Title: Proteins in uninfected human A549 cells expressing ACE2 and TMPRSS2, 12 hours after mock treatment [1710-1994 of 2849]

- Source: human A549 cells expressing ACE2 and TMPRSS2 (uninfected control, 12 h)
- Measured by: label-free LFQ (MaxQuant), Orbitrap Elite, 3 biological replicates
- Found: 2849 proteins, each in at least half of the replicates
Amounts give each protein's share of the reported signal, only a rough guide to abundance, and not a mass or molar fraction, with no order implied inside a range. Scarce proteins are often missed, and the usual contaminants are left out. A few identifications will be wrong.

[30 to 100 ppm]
ATP-binding cassette sub-family C member 2 (ABCC2); Active breakpoint cluster region-related protein (ABR); Arf-GAP domain and FG repeat-containing protein 1 (AGFG1); Aldehyde dehydrogenase family 16 member A1 (ALDH16A1); Ubiquitin-like-conjugating enzyme ATG3 (ATG3); Copper transport protein ATOX1 (ATOX1); V-type proton ATPase subunit E 1 (ATP6V1E1); Lipid droplet-regulating VLDL assembly factor AUP1 (AUP1); Beta-1,4-galactosyltransferase 1 (B4GALT1); Barrier-to-autointegration factor (BANF1); Apoptosis regulator BAX (BAX); Branched-chain-amino-acid aminotransferase, mitochondrial (BCAT2); Ribosome biogenesis protein BMS1 homolog (BMS1); BRO1 domain-containing protein BROX (BROX).
Transcription factor BTF3 homolog 4 (BTF3L4); Carbonyl reductase [NADPH] 3 (CBR3); Coiled-coil domain-containing protein 6 (CCDC6); CD2-associated protein (CD2AP); Serine/threonine-protein kinase MRCK beta (CDC42BPB); Parafibromin (CDC73); Cyclin-dependent kinase 2 (CDK2/CDK3); CUGBP Elav-like family member 1 (CELF1); Chromatin target of PRMT1 protein (CHTOP); CLIP-associating protein 1 (CLASP1); Chloride intracellular channel protein 4 (CLIC4); ATP-dependent Clp protease proteolytic subunit, mitochondrial (CLPP); Lipid scramblase CLPTM1L (CLPTM1L); Clusterin (CLU).
Cytochrome c oxidase subunit 5B, mitochondrial (COX5B); Serine/threonine-protein phosphatase CPPED1 (CPPED1); Dipeptidyl peptidase 1 (CTSC); Cullin-4A (CUL4A); Cytochrome b5 (CYB5A); Discoidin, CUB and LCCL domain-containing protein 2 (DCBLD2); Dynactin subunit 4 (DCTN4); DNA damage-binding protein 2 (DDB2); ATP-dependent RNA helicase DDX19B (DDX19B); ATP-dependent RNA helicase DDX54 (DDX54); Dimethyladenosine transferase (DIMT1); Translation initiation factor eIF2B subunit alpha (EIF2B1); Translation initiation factor eIF2B subunit epsilon (EIF2B5); Very long chain fatty acid elongase 5 (ELOVL5).
ER membrane protein complex subunit 3 (EMC3); DNA excision repair protein ERCC-6-like (ERCC6L); Exocyst complex component 4 (EXOC4); Exocyst complex component 7 (EXOC7); Exosome complex component RRP40 (EXOSC3); Exosome complex component RRP41 (EXOSC4); Protein FAM162A (FAM162A); Protein FAM98B (FAM98B); Ferrochelatase, mitochondrial (FECH); Peptidyl-prolyl cis-trans isomerase FKBP5 (FKBP5); Flotillin-1 (FLOT1); Ketosamine-3-kinase (FN3KRP); H/ACA ribonucleoprotein complex subunit 1 (GAR1); Mannose-1-phosphate guanylyltransferase catalytic subunit beta (GMPPB).
Guanine nucleotide-binding protein subunit alpha-11 (GNA11); Vesicle transport protein GOT1B (GOLT1B); GrpE protein homolog 1, mitochondrial (GRPEL1); Glycogen synthase kinase-3 alpha (GSK3A); General transcription factor 3C polypeptide 4 (GTF3C4); Histone deacetylase 1 (HDAC1); Heme-binding protein 1 (HEBP1); Protein Hook homolog 3 (HOOK3); HCLS1-binding protein 3 (HS1BP3); Heat shock-related 70 kDa protein 2 (HSPA2); Heat shock 70 kDa protein 4L (HSPA4L); Isoamyl acetate-hydrolyzing esterase 1 homolog (IAH1); Cation-independent mannose-6-phosphate receptor (IGF2R); U3 small nucleolar ribonucleoprotein protein IMP3 (IMP3).
Isochorismatase domain-containing protein 1 (ISOC1); Bifunctional arginine demethylase and lysyl-hydroxylase JMJD6 (JMJD6); Lysine-specific demethylase 3B (KDM3B); Kinesin-like protein KIF2A (KIF2A); Kinesin-like protein KIFC3 (KIFC3); Laminin subunit alpha-5 (LAMA5); Ragulator complex protein LAMTOR1 (LAMTOR1); RNA polymerase-associated protein LEO1 (LEO1); DNA ligase 1 (LIG1); LIM and senescent cell antigen-like-containing domain protein 1 (LIMS1); Acyl-protein thioesterase 1 (LYPLA1); Melanoma-associated antigen D2 (MAGED2); Methionine aminopeptidase 1 (METAP1); Mitochondrial fission factor (MFF).
MMS19 nucleotide excision repair protein homolog (MMS19); Large ribosomal subunit protein bL21m (MRPL21); Large ribosomal subunit protein mL44 (MRPL44); Small ribosomal subunit protein uS17m (MRPS17); Small ribosomal subunit protein mS35 (MRPS35); Monofunctional C1-tetrahydrofolate synthase, mitochondrial (MTHFD1L); Mevalonate kinase (MVK); Myosin-14 (MYH14); Nuclear receptor corepressor 2 (NCOR2); NADH dehydrogenase [ubiquinone] 1 alpha subcomplex subunit 11 (NDUFA11); NADH dehydrogenase [ubiquinone] 1 alpha subcomplex subunit 5 (NDUFA5); Cysteine desulfurase (NFS1); NAD(P) transhydrogenase, mitochondrial (NNT); Neuropilin-1 (NRP1).
N-terminal Xaa-Pro-Lys N-methyltransferase 1 (NTMT1); Nucleobindin-2 (NUCB2); Nucleoporin Nup43 (NUP43); Prolyl 4-hydroxylase subunit alpha-2 (P4HA2); Protein kinase C and casein kinase substrate in neurons protein 2 (PACSIN2); Palladin (PALLD); Poly(A) polymerase alpha (PAPOLA); Bifunctional 3'-phosphoadenosine 5'-phosphosulfate synthase 1 (PAPSS1); PRKC apoptosis WT1 regulator protein (PAWR); Phosphoacetylglucosamine mutase (PGM3); Phosphatidylinositol-binding clathrin assembly protein (PICALM); Peptidyl-prolyl cis-trans isomerase NIMA-interacting 1 (PIN1); Peptidyl-prolyl cis-trans isomerase NIMA-interacting 4 (PIN4); Phosphatidylinositol 5-phosphate 4-kinase type-2 gamma (PIP4K2C).
Mitochondrial-processing peptidase subunit alpha (PMPCA); Mitochondrial-processing peptidase subunit beta (PMPCB); RNA-binding protein PNO1 (PNO1); DNA polymerase epsilon subunit 3 (POLE3); DNA-directed RNA polymerase I subunit RPA1 (POLR1A); Peptidyl-prolyl cis-trans isomerase D (PPID); Serine/threonine-protein phosphatase PP1-gamma catalytic subunit (PPP1CC); Serine/threonine-protein phosphatase 2A 56 kDa regulatory subunit delta isoform (PPP2R5D); Protein phosphatase 3 catalytic subunit alpha (PPP3CA/PPP3CB); Serine/threonine-protein phosphatase 4 catalytic subunit (PPP4C); Endothelial protein C receptor (PROCR); 26S proteasome non-ATPase regulatory subunit 9 (PSMD9); Proteasome assembly chaperone 3 (PSMG3); Polypyrimidine tract-binding protein 3 (PTBP3).
Tyrosine-protein phosphatase non-receptor type 12 (PTPN12); Pyrroline-5-carboxylate reductase 2 (PYCR2); Splicing factor 45 (RBM17); RNA-binding protein 42 (RBM42); Protein RER1 (RER1); Oligoribonuclease, mitochondrial (REXO2); Ribosomal oxygenase 2 (RIOX2); Protein S100-A11 (S100A11); Scavenger receptor class B member 1 (SCARB1); Lysosome membrane protein 2 (SCARB2); Saccharopine dehydrogenase-like oxidoreductase (SCCPDH); Stearoyl-CoA desaturase (SCD); Serpin B9 (SERPINB9); Sideroflexin-3 (SFXN3).
Sphingosine-1-phosphate lyase 1 (SGPL1); Small glutamine-rich tetratricopeptide repeat-containing protein alpha (SGTA); Endophilin-B2 (SH3GLB2); Solute carrier family 12 member 2 (SLC12A2); Mothers against decapentaplegic homolog 2 (SMAD2); Protein-lysine N-trimethyltransferase SMYD5 (SMYD5); Sorting nexin-3 (SNX3); Striatin-3 (STRN3); Transmembrane protein 70, mitochondrial (TMEM70); Toll-interacting protein (TOLLIP); Mitochondrial import receptor subunit TOM34 (TOMM34); Torsin-1A-interacting protein 2 (TOR1AIP2); tRNA (adenine(58)-N(1))-methyltransferase non-catalytic subunit TRM6 (TRMT6); Tetratricopeptide repeat protein 1 (TTC1).
Ubiquitin-associated protein 2 (UBAP2); Ubiquitin-conjugating enzyme E2 Z (UBE2Z); Ubiquitin carboxyl-terminal hydrolase 15 (USP15); U3 small nucleolar RNA-associated protein 15 homolog (UTP15); Vesicle-associated membrane protein-associated protein B/C (VAPB); Vacuolar protein sorting-associated protein 4B (VPS4B); WASH complex subunit 5 (WASHC5); WW domain-binding protein 11 (WBP11); WD repeat-containing protein 11 (WDR11); WD repeat-containing protein 18 (WDR18); YLP motif-containing protein 1 (YLPM1); YTH domain-containing family protein 2 (YTHDF2); Zinc finger CCCH domain-containing protein 14 (ZC3H14); Zinc finger CCCH domain-containing protein 15 (ZC3H15).

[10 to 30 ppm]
Complex I assembly factor ACAD9, mitochondrial (ACAD9); Adipose-secreted signaling protein (ADISSP); Ferroptosis suppressor protein 1 (AIFM2); GTP:AMP phosphotransferase AK3, mitochondrial (AK3); Aldehyde dehydrogenase family 3 member B1 (ALDH3B1); Golgi-resident adenosine 3',5'-bisphosphate 3'-phosphatase (BPNT2); Cilia- and flagella-associated protein 20 (CFAP20); Charged multivesicular body protein 5 (CHMP5); CDGSH iron-sulfur domain-containing protein 1 (CISD1); Creatine kinase U-type, mitochondrial (CKMT1A); Clathrin interactor 1 (CLINT1); Mitochondrial disaggregase (CLPB); Coatomer subunit gamma-2 (COPG2); Cytochrome c oxidase subunit 7A2-like, mitochondrial (COX7A2L); Crk-like protein (CRKL); Cleavage stimulation factor subunit 3 (CSTF3); 1,25-dihydroxyvitamin D(3) 24-hydroxylase, mitochondrial (CYP24A1); Lanosterol 14-alpha demethylase (CYP51A1); DDB1- and CUL4-associated factor 13 (DCAF13); Probable ATP-dependent RNA helicase DDX41 (DDX41); Probable ATP-dependent RNA helicase DDX52 (DDX52); Probable ATP-dependent RNA helicase DDX56 (DDX56); DNA fragmentation factor subunit alpha (DFFA); ATP-dependent RNA helicase DHX29 (DHX29); DnaJ homolog subfamily C member 2 (DNAJC2).
Dipeptidyl peptidase 9 (DPP9); Enoyl-CoA delta isomerase 2 (ECI2); Translation initiation factor eIF2B subunit delta (EIF2B4); Epsin-1 (EPN1); Exosome complex component RRP45 (EXOSC9); FAST kinase domain-containing protein 2, mitochondrial (FASTKD2); Galactose mutarotase (GALM); GTPase-activating protein and VPS9 domain-containing protein 1 (GAPVD1); Gem-associated protein 4 (GEMIN4); Gamma-glutamylcyclotransferase (GGCT); Guanine nucleotide-binding protein subunit alpha-13 (GNA13); Gasdermin-E (GSDME); Maleylacetoacetate isomerase (GSTZ1); General transcription factor IIF subunit 1 (GTF2F1); General transcription factor 3C polypeptide 1 (GTF3C1); E3 ubiquitin-protein ligase HECTD1 (HECTD1); HLA class I histocompatibility antigen, A alpha chain (HLA-A); Hemicentin-2 (HMCN2); Intraflagellar transport protein 25 homolog (IFT25); Protein Red (IK); Leucine-rich repeat-containing protein 40 (LRRC40); Large subunit GTPase 1 homolog (LSG1); Luc7-like protein 3 (LUC7L3); Cell growth-regulating nucleolar protein (LYAR); eEF1A lysine and N-terminal methyltransferase (METTL13).
Protein MIX23 (MIX23); Large ribosomal subunit protein bL28m (MRPL28); Large ribosomal subunit protein mL43 (MRPL43); Large ribosomal subunit protein mL48 (MRPL48); Large ribosomal subunit protein mL55 (MRPL55); Small ribosomal subunit protein bS16m (MRPS16); Small ribosomal subunit protein uS5m (MRPS5); Ribosome-recycling factor, mitochondrial (MRRF); Metaxin-2 (MTX2); Nicastrin (NCSTN); NADH dehydrogenase [ubiquinone] 1 beta subcomplex subunit 6 (NDUFB6); NADH dehydrogenase [ubiquinone] iron-sulfur protein 5 (NDUFS5); Nuclear factor 1 C-type (NFIC); Neuroguidin (NGDN); Nucleolar protein 14 (NOP14); GTPase NRas (NRAS); 5'(3')-deoxyribonucleotidase, cytosolic type (NT5C); Nuclear pore complex protein Nup153 (NUP153); Nucleoporin p58/p45 (NUP58); Opioid growth factor receptor (OGFR); Oxysterol-binding protein-related protein 8 (OSBPL8); Esterase OVCA2 (OVCA2); Pyridoxal phosphate homeostasis protein (PLPBP); Plexin-B2 (PLXNB2); Phosphomevalonate kinase (PMVK).
Suppressor of SWI4 1 homolog (PPAN); Amidophosphoribosyltransferase (PPAT); cAMP-dependent protein kinase catalytic subunit alpha (PRKACA/PRKACB); 5'-AMP-activated protein kinase subunit gamma-1 (PRKAG1); Mitochondrial ribonuclease P catalytic subunit (PRORP); Small ribosomal subunit protein mS39 (PTCD3); Phosphatidylserine synthase 1 (PTDSS1); Partner of Y14 and mago (PYM1); Queuosine 5'-phosphate N-glycosylase/hydrolase (QNG1); Ras-related protein Rab-27B (RAB27B); Ras-related protein Rab-34 (RAB34); Double-strand-break repair protein rad21 homolog (RAD21); Ras-related protein Ral-B (RALB); Ras-related protein R-Ras2 (RRAS2); Phosphatidylinositol-3-phosphatase SAC1 (SACM1L); Ribosome maturation protein SBDS (SBDS); Septin-8 (SEPTIN8); SH2 domain-containing protein 4A (SH2D4A); Sigma non-opioid intracellular receptor 1 (SIGMAR1); Paired amphipathic helix protein Sin3a (SIN3A); Monocarboxylate transporter 1 (SLC16A1); Vinexin (SORBS3); Signal recognition particle receptor subunit alpha (SRPRA); Serine/arginine repetitive matrix protein 1 (SRRM1); Syntaxin-5 (STX5).
Small ubiquitin-related modifier 1 (SUMO1/SUMO1P1); Synaptopodin (SYNPO); TRPM8 channel-associated factor 1 (TCAF1); Dimethyladenosine transferase 2, mitochondrial (TFB2M); tRNA (guanine(6)-N(2))-methyltransferase THUMP3 (THUMPD3); Fructose-2,6-bisphosphatase TIGAR (TIGAR); Transmembrane emp24 domain-containing protein 5 (TMED5); TP53-binding protein 1 (TP53BP1); Tripeptidyl-peptidase 1 (TPP1); E3 ubiquitin-protein ligase TRIM47 (TRIM47); Gamma-tubulin complex component 3 (TUBGCP3); Alpha-taxilin (TXLNA); Ubiquitin-protein ligase E3C (UBE3C); Ubiquitin domain-containing protein UBFD1 (UBFD1); Ubiquilin-2 (UBQLN2); Vacuolar protein sorting-associated protein VTA1 homolog (VTA1); WASH complex subunit 2C (WASHC2C/WASHC2A).